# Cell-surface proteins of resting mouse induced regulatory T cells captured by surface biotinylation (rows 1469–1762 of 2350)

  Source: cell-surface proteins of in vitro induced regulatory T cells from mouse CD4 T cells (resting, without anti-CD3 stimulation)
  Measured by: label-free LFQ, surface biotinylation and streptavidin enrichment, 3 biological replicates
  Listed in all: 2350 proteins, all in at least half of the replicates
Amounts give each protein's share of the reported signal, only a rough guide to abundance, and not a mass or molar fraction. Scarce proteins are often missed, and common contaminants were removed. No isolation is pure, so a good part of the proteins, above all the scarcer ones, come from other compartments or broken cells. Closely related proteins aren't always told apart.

  Acot11 [Q8VHQ9] — 69 ppm, usual location: mitochondrion and cytoplasm
  Gnaq [P21279] — 69 ppm, usual location: cell membrane and Golgi
  Erbin [Q80TH2] — 69 ppm, usual location: cell junction and hemidesmosome
  Ptpn2 [Q06180] — 69 ppm, usual location: endoplasmic reticulum and nucleus
  Arhgap9 [Q8QZW8] — 69 ppm
  Bclaf1 [Q8K019] — 69 ppm, usual location: cytoplasm and nucleus
  Tiprl [Q8BH58] — 69 ppm, usual location: cytoplasm
  Tbl1xr1 [Q8BHJ5] — 68 ppm, usual location: nucleus
  Gpr15 [Q0VDU3] — 68 ppm, usual location: cell membrane
  Prkaca/Prkacb [P05132] — 68 ppm, usual location: cytoplasm and cell membrane
  Arid2 [E9Q7E2] — 68 ppm, usual location: nucleus
  Agap2 [Q3UHD9] — 68 ppm, usual location: cytoplasm and nucleus
  Kdm5a [Q3UXZ9] — 68 ppm, usual location: nucleus and nucleolus
  Myo9b [Q9QY06] — 68 ppm, usual location: cytoplasm and cell cortex
  Gfpt1 [P47856] — 68 ppm
  Rela [Q04207] — 68 ppm, usual location: nucleus and cytoplasm
  Hdlbp [Q8VDJ3] — 68 ppm, usual location: cytoplasm and nucleus
  Birc6 [O88738] — 67 ppm, usual location: Golgi and endosome
  Msh6 [P54276] — 67 ppm, usual location: nucleus and chromosome
  Cd99l2 [Q8BIF0] — 67 ppm, usual location: cell membrane and cell junction
  Rasgrp2 [Q9QUG9] — 67 ppm, usual location: cytoplasm and cytosol
  Tbc1d10c [Q8C9V1] — 67 ppm
  Stk17b [Q8BG48] — 67 ppm, usual location: nucleus and cell membrane
  Pygl [Q9ET01] — 67 ppm, usual location: cytoplasm and cytosol
  Cdc5l [Q6A068] — 67 ppm, usual location: nucleus and cytoplasm
  Acp6 [Q8BP40] — 67 ppm, usual location: mitochondrion
  Papola [Q61183] — 67 ppm, usual location: nucleus
  Suz12 [Q80U70] — 67 ppm, usual location: nucleus and chromosome
  Tgfbr1 [Q64729] — 67 ppm, usual location: cell membrane and cell junction
  Copg2 [Q9QXK3] — 66 ppm, usual location: cytoplasm and cytosol
  Stx4 [P70452] — 66 ppm, usual location: cell membrane and cell projection
  Nap1l4 [Q78ZA7] — 66 ppm, usual location: nucleus and cytoplasm
  Cd37 [Q61470] — 66 ppm, usual location: cell membrane
  Ascc3 [E9PZJ8] — 66 ppm, usual location: nucleus and cytoplasm
  Dcaf8 [Q8N7N5] — 66 ppm, usual location: nucleus and cytoplasm
  Ddx27 [Q921N6] — 66 ppm, usual location: nucleus and nucleolus
  Isg20l2 [Q3U1G5] — 66 ppm, usual location: nucleus and nucleolus
  Dync1li1 [Q8R1Q8] — 66 ppm, usual location: cytoplasm and chromosome
  Cd274 [Q9EP73] — 66 ppm, usual location: cell membrane and early endosome membrane
  Znf638 [Q61464] — 66 ppm, usual location: nucleus
  Chd8 [Q09XV5] — 66 ppm, usual location: nucleus
  Lonp1 [Q8CGK3] — 66 ppm, usual location: mitochondrion
  Cnbp [P53996] — 66 ppm, usual location: nucleus and cytoplasm
  Far1 [Q922J9] — 66 ppm, usual location: peroxisome
  Lrrc47 [Q505F5] — 65 ppm
  Ahsa1 [Q8BK64] — 65 ppm, usual location: cytoplasm and cytosol
  Rnf20 [Q5DTM8] — 65 ppm, usual location: nucleus
  Anapc1 [P53995] — 65 ppm
  Arhgap30 [Q640N3] — 65 ppm, usual location: cytoplasmic vesicle
  Tomm70 [Q9CZW5] — 65 ppm, usual location: mitochondrion
  Gramd1a [Q8VEF1] — 65 ppm, usual location: endoplasmic reticulum and cell membrane
  Tsr1 [Q5SWD9] — 65 ppm, usual location: nucleus and nucleolus
  Eif3i [Q9QZD9] — 65 ppm, usual location: cytoplasm
  Rhof [Q8BYP3] — 65 ppm, usual location: cell membrane and cytoplasm
  Rabl6 [Q5U3K5] — 65 ppm, usual location: nucleus and cytoplasm
  Adss2 [P46664] — 65 ppm, usual location: cytoplasm and mitochondrion
  Samm50 [Q8BGH2] — 65 ppm, usual location: mitochondrion and cytoplasm
  Chchd2 [Q9D1L0] — 65 ppm, usual location: nucleus and mitochondrion
  Ube3a [O08759] — 64 ppm, usual location: cytoplasm and nucleus
  Srp54 [P14576] — 64 ppm, usual location: nucleus and cytoplasm
  Exosc3 [Q7TQK4] — 64 ppm, usual location: cytoplasm and nucleus
  Ap2b1/Ap1b1 [Q9DBG3] — 64 ppm, usual location: cell membrane and membrane
  Ppp5c [Q60676] — 64 ppm, usual location: nucleus and cytoplasm
  Arg1 [Q61176] — 64 ppm, usual location: cytoplasm and cytoplasmic granule
  Casp3 [P70677] — 64 ppm, usual location: cytoplasm
  Hk2 [O08528] — 64 ppm, usual location: mitochondrion and cytoplasm
  Pmm2 [Q9Z2M7] — 64 ppm, usual location: cytoplasm
  Tmed7 [D3YZZ5] — 64 ppm
  Ndufs5 [Q99LY9] — 64 ppm, usual location: mitochondrion
  Ubr1 [O70481] — 64 ppm, usual location: cytoplasm and cytosol
  Mrps5 [Q99N87] — 64 ppm, usual location: mitochondrion
  Rps18 [P62270] — 63 ppm, usual location: cytoplasm
  Fam98b [Q80VD1] — 63 ppm, usual location: nucleus and cytoplasm
  Dctn2 [Q99KJ8] — 63 ppm, usual location: cytoplasm and cytoskeleton
  Snx6 [Q6P8X1] — 63 ppm, usual location: early endosome membrane and cytoplasmic vesicle
  Vrk2 [Q8BN21] — 63 ppm, usual location: cytoplasm and endoplasmic reticulum
  Kpna2 [P52293] — 63 ppm, usual location: cytoplasm and nucleus
  Pkn1 [P70268] — 63 ppm, usual location: cytoplasm and nucleus
  Txndc12 [Q9CQU0] — 63 ppm, usual location: endoplasmic reticulum
  Arhgap1 [Q5FWK3] — 63 ppm, usual location: cytoplasm
  Tubb6 [Q922F4] — 63 ppm, usual location: cytoplasm and cytoskeleton
  Nras [P08556] — 63 ppm, usual location: cell membrane and Golgi
  Nup93 [Q8BJ71] — 63 ppm, usual location: nucleus and nuclear pore complex
  Ddx10 [Q80Y44] — 63 ppm, usual location: cytoplasm and nucleus
  Htra2 [Q9JIY5] — 63 ppm, usual location: mitochondrion
  Ubac2 [Q8R1K1] — 63 ppm, usual location: endoplasmic reticulum
  Ptpn9 [O35239] — 63 ppm, usual location: cytoplasm
  Txnl1 [Q8CDN6] — 63 ppm, usual location: cytoplasm and nucleus
  Eif5 [P59325] — 63 ppm, usual location: cytoplasm
  Arhgap15 [Q811M1] — 63 ppm, usual location: cytoplasm and membrane
  Txndc5 [Q91W90] — 63 ppm, usual location: endoplasmic reticulum
  Snu13 [Q9D0T1] — 62 ppm, usual location: nucleus and nucleolus
  Wdr26 [Q8C6G8] — 62 ppm, usual location: cytoplasm and nucleus
  Ctsb [P10605] — 62 ppm, usual location: lysosome and melanosome
  Cpsf2 [O35218] — 62 ppm, usual location: nucleus
  Ndufs8 [Q8K3J1] — 62 ppm, usual location: mitochondrion
  Acsl4 [Q9QUJ7] — 62 ppm, usual location: mitochondrion and peroxisome
  Keap1 [Q9Z2X8] — 62 ppm, usual location: cytoplasm and nucleus
  Cisd2 [Q9CQB5] — 62 ppm, usual location: endoplasmic reticulum and mitochondrion
  Dnajc11 [Q5U458] — 62 ppm, usual location: mitochondrion
  Lrpprc [Q6PB66] — 62 ppm, usual location: mitochondrion and nucleus
  Rfc2 [Q9WUK4] — 62 ppm, usual location: nucleus
  Themis [Q8BGW0] — 61 ppm, usual location: cytoplasm and nucleus
  Sh3bgrl [Q9JJU8] — 61 ppm, usual location: cytoplasm and cytosol
  Pigk [Q9CXY9] — 61 ppm, usual location: endoplasmic reticulum
  Hm13 [Q9D8V0] — 61 ppm, usual location: endoplasmic reticulum and membrane
  Cbl [P22682] — 61 ppm, usual location: cytoplasm and cell membrane
  Eps15 [P42567] — 61 ppm, usual location: cytoplasm and cell membrane
  Ipo7 [Q9EPL8] — 61 ppm, usual location: cytoplasm and nucleus
  Eif3f [Q9DCH4] — 61 ppm, usual location: cytoplasm
  Gatad2a [Q8CHY6] — 61 ppm, usual location: nucleus and chromosome
  Faah [O08914] — 61 ppm, usual location: endoplasmic reticulum and Golgi
  Ppme1 [Q8BVQ5] — 61 ppm
  Exosc9 [Q9JHI7] — 61 ppm, usual location: cytoplasm and nucleus
  Gmip [Q6PGG2] — 60 ppm
  Mrps9 [Q9D7N3] — 60 ppm, usual location: mitochondrion
  Sae1 [Q9R1T2] — 60 ppm, usual location: nucleus
  Fh [P97807] — 60 ppm, usual location: mitochondrion and cytoplasm
  Epcam [Q99JW5] — 60 ppm, usual location: lateral cell membrane and cell junction
  Snx1 [Q9WV80] — 60 ppm, usual location: endosome membrane and Golgi
  Eif1/Eif1b [P48024] — 60 ppm, usual location: cytoplasm
  Acot9/Acot10 [Q9R0X4] — 60 ppm, usual location: mitochondrion
  Ebna1bp2 [Q9D903] — 60 ppm, usual location: nucleus and nucleolus
  Ubr4 [A2AN08] — 60 ppm, usual location: cytoplasm and cytoskeleton
  Thop1 [Q8C1A5] — 60 ppm, usual location: cytoplasm
  Thumpd3 [P97770] — 60 ppm, usual location: cytoplasm
  Celf2 [Q9Z0H4] — 59 ppm, usual location: nucleus and cytoplasm
  Ergic1 [Q9DC16] — 59 ppm, usual location: endoplasmic reticulum and Golgi
  Mfsd10 [Q9D2V8] — 59 ppm, usual location: nucleus and cell membrane
  Mbd2 [Q9Z2E1] — 59 ppm, usual location: nucleus and chromosome
  Usp39 [Q3TIX9] — 59 ppm, usual location: nucleus
  Naa40 [Q8VE10] — 59 ppm, usual location: cytoplasm and nucleus
  Smarcc2 [Q6PDG5] — 59 ppm, usual location: nucleus
  Strap [Q9Z1Z2] — 59 ppm, usual location: cytoplasm and nucleus
  Emc8 [O70378] — 59 ppm, usual location: endoplasmic reticulum
  Mmtag2 [Q99LX5] — 59 ppm
  Ddx19a [Q61655] — 59 ppm, usual location: cytoplasm and nucleus
  Clptm1 [Q8VBZ3] — 59 ppm, usual location: membrane
  Tpm4 [Q6IRU2] — 59 ppm, usual location: cytoplasm and cytoskeleton
  Pdcd6 [P12815] — 59 ppm, usual location: endoplasmic reticulum and cytoplasmic vesicle
  rp9 [P97762] — 59 ppm, usual location: nucleus
  Bptf [E9Q6A7] — 58 ppm
  Cd200 [O54901] — 58 ppm, usual location: cell membrane
  Foxp1 [P58462] — 58 ppm, usual location: nucleus
  Pigt [Q8BXQ2] — 58 ppm, usual location: endoplasmic reticulum
  Trmt10c [Q3UFY8] — 58 ppm, usual location: mitochondrion
  Nsa2 [Q9CR47] — 58 ppm, usual location: nucleus and nucleolus
  Utp23 [Q9CX11] — 58 ppm, usual location: nucleus and nucleolus
  Gpd1l [Q3ULJ0] — 58 ppm, usual location: cytoplasm
  Picalm [Q7M6Y3] — 58 ppm, usual location: cell membrane and membrane
  Wnk1 [P83741] — 58 ppm, usual location: cytoplasm and nucleus
  Dnpep [Q9Z2W0] — 58 ppm, usual location: cytoplasm
  Specc1 [Q5SXY1] — 58 ppm, usual location: nucleus and membrane
  Fen1 [P39749] — 58 ppm, usual location: nucleus and nucleolus
  Lrch3 [Q8BVU0] — 58 ppm, usual location: cytoplasm
  Apbb1ip [Q8R5A3] — 58 ppm, usual location: cell membrane and cell projection
  Acbd3 [Q8BMP6] — 57 ppm, usual location: Golgi and mitochondrion
  Caap1 [Q8VDY9] — 57 ppm
  Slamf1 [Q9QUM4] — 57 ppm, usual location: cell membrane
  Ckap5 [A2AGT5] — 57 ppm, usual location: cytoplasm and cytoskeleton
  Mier1 [Q5UAK0] — 57 ppm, usual location: nucleus
  Smad2/Smad3 [Q62432] — 57 ppm, usual location: cytoplasm and nucleus
  Ddb1 [Q3U1J4] — 57 ppm, usual location: cytoplasm and nucleus
  Ssrp1 [Q08943] — 57 ppm, usual location: nucleus and chromosome
  Ablim1 [Q8K4G5] — 57 ppm, usual location: cytoplasm and cytoskeleton
  Mrps30 [Q9D0G0] — 57 ppm, usual location: mitochondrion
  Il2rg [P34902] — 57 ppm, usual location: cell membrane and cell surface
  Ola1 [Q9CZ30] — 57 ppm, usual location: cytoplasm and nucleus
  Ntan1 [Q64311] — 57 ppm, usual location: cytoplasm
  Sec13 [Q9D1M0] — 57 ppm, usual location: cytoplasmic vesicle and copii-coated vesicle membrane
  Stk26/Stk25 [Q99JT2] — 56 ppm, usual location: cytoplasm and Golgi
  Cnot1 [Q6ZQ08] — 56 ppm, usual location: cytoplasm and p-body
  Sytl1 [Q99N80] — 56 ppm, usual location: endomembrane system and cell membrane
  Eloa [Q8CB77] — 56 ppm, usual location: nucleus
  Ly75 [Q60767] — 56 ppm, usual location: membrane
  Herc4 [Q6PAV2] — 56 ppm, usual location: cytoplasm and cytosol
  Ppt1 [O88531] — 56 ppm, usual location: lysosome and secreted
  Rps6ka1 [P18653] — 56 ppm, usual location: nucleus and cytoplasm
  Psmd9 [Q9CR00] — 56 ppm
  Rasa1 [E9PYG6] — 56 ppm
  Klc1 [O88447] — 56 ppm, usual location: cell projection and growth cone
  Mrto4 [Q9D0I8] — 55 ppm, usual location: nucleus and nucleolus
  Dus3l [Q91XI1] — 55 ppm
  Cdc16 [Q8R349] — 55 ppm
  Aldh2 [P47738] — 55 ppm, usual location: mitochondrion
  Fam111a [Q9D2L9] — 55 ppm, usual location: nucleus and chromosome
  Hat1 [Q8BY71] — 55 ppm, usual location: nucleus and mitochondrion
  Dcun1d1 [Q9QZ73] — 55 ppm, usual location: nucleus and cytoplasm
  Eif4e [P63073] — 55 ppm, usual location: cytoplasm and p-body
  Plaat3 [Q8R3U1] — 55 ppm, usual location: cell membrane and cytoplasm
  Bola2 [Q8BGS2] — 55 ppm, usual location: cytoplasm and nucleus
  Itk [Q03526] — 55 ppm, usual location: cytoplasm and nucleus
  Gcn1 [E9PVA8] — 54 ppm, usual location: cytoplasm
  Zc3h4 [Q6ZPZ3] — 54 ppm, usual location: chromosome
  Dnajc7 [Q9QYI3] — 54 ppm, usual location: cytoplasm and nucleus
  Sltm [Q8CH25] — 54 ppm, usual location: nucleus
  Ddx31 [Q6NZQ2] — 54 ppm, usual location: nucleus and nucleolus
  Csnk2b [P67871] — 54 ppm, usual location: nucleus
  Rnf149 [Q3U2C5] — 54 ppm, usual location: membrane
  Dnajc2 [P54103] — 54 ppm, usual location: nucleus and cytoplasm
  Rrm1 [P07742] — 54 ppm, usual location: cytoplasm
  Pak1ip1 [Q9DCE5] — 54 ppm, usual location: nucleus and nucleolus
  Slc25a10 [Q9QZD8] — 54 ppm, usual location: mitochondrion
  Eif2ak2 [Q03963] — 54 ppm, usual location: cytoplasm and nucleus
  Soat1 [Q61263] — 54 ppm, usual location: endoplasmic reticulum
  Slk [O54988] — 54 ppm, usual location: cytoplasm
  Afg3l2 [Q8JZQ2] — 54 ppm, usual location: mitochondrion
  Upp1 [P52624] — 53 ppm
  Ndufa9 [Q9DC69] — 53 ppm, usual location: mitochondrion
  Kif11 [Q6P9P6] — 53 ppm, usual location: cytoplasm and cytoskeleton
  Diaph2 [O70566] — 53 ppm
  Rbm15 [Q0VBL3] — 53 ppm, usual location: nucleus and nucleoplasm
  Grhpr [Q91Z53] — 53 ppm
  Taok3 [Q8BYC6] — 53 ppm, usual location: cytoplasm and cell membrane
  Mthfd2 [P18155] — 53 ppm, usual location: mitochondrion
  Dcaf7 [P61963] — 53 ppm, usual location: cytoplasm and nucleus
  Pelp1 [Q9DBD5] — 53 ppm, usual location: nucleus and nucleolus
  Reep5 [Q60870] — 53 ppm, usual location: endoplasmic reticulum and sarcoplasmic reticulum membrane
  Nup188 [Q6ZQH8] — 53 ppm, usual location: nucleus and nuclear pore complex
  Dcaf13 [Q6PAC3] — 53 ppm, usual location: nucleus and nucleolus
  Taf1 [Q80UV9] — 53 ppm, usual location: nucleus
  Scfd1 [Q8BRF7] — 53 ppm, usual location: cytoplasm and endoplasmic reticulum
  Bcap29 [Q61334] — 53 ppm, usual location: endoplasmic reticulum
  Cwc15 [Q9JHS9] — 53 ppm, usual location: nucleus
  Ubr5 [Q80TP3] — 53 ppm, usual location: nucleus and cytoplasm
  Eefsec [Q9JHW4] — 53 ppm, usual location: cytoplasm and nucleus
  Cip2a [Q8BWY9] — 53 ppm, usual location: cytoplasm and chromosome
  Tial1/Tia1 [P70318] — 52 ppm, usual location: nucleus and cytoplasm
  Ftsj3 [Q9DBE9] — 52 ppm, usual location: nucleus and nucleolus
  Nup107 [Q8BH74] — 52 ppm, usual location: nucleus and nuclear pore complex
  Ubxn4 [Q8VCH8] — 52 ppm, usual location: endoplasmic reticulum and nucleus
  Fkbp2 [P45878] — 52 ppm, usual location: endoplasmic reticulum
  Luc7l2 [Q7TNC4] — 52 ppm, usual location: nucleus and nucleoplasm
  Gbp7 [Q91Z40] — 52 ppm, usual location: cytoplasmic vesicle membrane
  Rplp1 [P47955] — 52 ppm
  Tbl1x [Q9QXE7] — 52 ppm, usual location: nucleus
  Fryl [F8VQ05] — 52 ppm
  S100a10 [P08207] — 52 ppm
  Srm [Q64674] — 52 ppm
  Rif1 [Q6PR54] — 52 ppm, usual location: nucleus and chromosome
  Vps26b [Q8C0E2] — 51 ppm, usual location: cytoplasm and membrane
  Iars2 [Q8BIJ6] — 51 ppm, usual location: mitochondrion
  Pgp [Q8CHP8] — 51 ppm
  Ino80 [Q6ZPV2] — 51 ppm, usual location: cytoplasm and nucleus
  Bms1 [Q6PGF5] — 51 ppm
  Timm17b [Q9Z0V7] — 51 ppm, usual location: mitochondrion
  Hibadh [Q99L13] — 51 ppm, usual location: mitochondrion
  Ube2m [P61082] — 51 ppm
  Cdh1 [P09803] — 51 ppm, usual location: cell junction and adherens junction
  Gstt2 [Q61133] — 51 ppm, usual location: cytoplasm and cytosol
  Map3k5 [O35099] — 50 ppm, usual location: cytoplasm and endoplasmic reticulum
  Mcmbp [Q8R3C0] — 50 ppm, usual location: nucleus
  Zfx [P17012] — 50 ppm, usual location: nucleus
  Ctps1 [P70698] — 50 ppm, usual location: cytoplasm and cytosol
  Nfkb2 [Q9WTK5] — 50 ppm, usual location: nucleus and cytoplasm
  Nacc1 [Q7TSZ8] — 50 ppm, usual location: nucleus and cytoplasm
  Coa7 [Q921H9] — 50 ppm, usual location: mitochondrion
  Srprb [P47758] — 50 ppm, usual location: endoplasmic reticulum
  Ppp2r5d [Q91V89] — 50 ppm
  Creld2 [Q9CYA0] — 50 ppm, usual location: endoplasmic reticulum
  Ddx54 [Q8K4L0] — 50 ppm, usual location: nucleus and nucleolus
  Cstf2 [Q8BIQ5] — 50 ppm, usual location: nucleus
  Gls [D3Z7P3] — 50 ppm, usual location: mitochondrion and cytoplasm
  P4ha1 [Q60715] — 50 ppm, usual location: endoplasmic reticulum
  Septin2 [P42208] — 50 ppm, usual location: cytoplasm and cytoskeleton
  Mcm3ap [Q9WUU9] — 50 ppm, usual location: cytoplasm and nucleus
  Ap2a1 [P17426] — 50 ppm, usual location: cell membrane and membrane
  Dennd2d [Q91VV4] — 50 ppm, usual location: cytoplasm
  Snx27 [Q3UHD6] — 49 ppm, usual location: early endosome membrane and cytoplasm
  Sugt1 [Q9CX34] — 49 ppm, usual location: cytoplasm and nucleus
  Faf2 [Q3TDN2] — 49 ppm, usual location: cytoplasm and lipid droplet
  Eif6 [O55135] — 49 ppm, usual location: cytoplasm and nucleus
  Ikzf5 [Q8BU00] — 49 ppm, usual location: nucleus
  Apex1 [P28352] — 49 ppm, usual location: nucleus and nucleolus
  Riox2 [Q8CD15] — 49 ppm, usual location: nucleus and nucleolus
  Lypla2 [Q9WTL7] — 49 ppm, usual location: cytoplasm
  Stoml2 [Q99JB2] — 49 ppm, usual location: cell membrane and mitochondrion
  Npepps [Q11011] — 49 ppm, usual location: cytoplasm and cytosol
  Arpc1a [Q9R0Q6] — 49 ppm, usual location: cytoplasm and cytoskeleton
  Ddi2 [A2ADY9] — 49 ppm, usual location: cytoplasm and cytosol
  Abcd3 [P55096] — 49 ppm, usual location: peroxisome
  Scamp3 [O35609] — 48 ppm, usual location: membrane
  Mad1l1 [Q9WTX8] — 48 ppm, usual location: nucleus and chromosome
  Ssbp1 [Q9CYR0] — 48 ppm, usual location: mitochondrion
  Mydgf [Q9CPT4] — 48 ppm, usual location: secreted and endoplasmic reticulum
  Ik [Q9Z1M8] — 48 ppm, usual location: nucleus and nucleoplasm
  Cstf3 [Q99LI7] — 48 ppm, usual location: nucleus
  Smndc1 [Q8BGT7] — 48 ppm, usual location: nucleus and cajal body
  Slc4a7 [Q8BTY2] — 48 ppm, usual location: basolateral cell membrane and apical cell membrane
  Aldh3a2 [P47740] — 48 ppm, usual location: membrane and microsome membrane
  Nudcd2 [Q9CQ48] — 48 ppm, usual location: chromosome and centromere
  Rps6ka5 [Q8C050] — 48 ppm, usual location: nucleus
  Tars1 [Q9D0R2] — 48 ppm, usual location: cytoplasm
  Dhcr7 [O88455] — 48 ppm, usual location: endoplasmic reticulum